**Azotobacter vinelandii rplT, 50S ribosomal protein L20**

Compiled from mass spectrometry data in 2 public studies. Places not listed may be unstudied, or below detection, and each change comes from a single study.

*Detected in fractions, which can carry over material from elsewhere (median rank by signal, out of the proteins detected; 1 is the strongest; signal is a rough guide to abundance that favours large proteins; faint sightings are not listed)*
cultured cells, outer membrane — no. 40 of 430 (1 study)
cultured cells, partially purified extract — no. 99 of 1300 (1 study)
cultured cells, cytoplasm — no. 140 of 750 (1 study)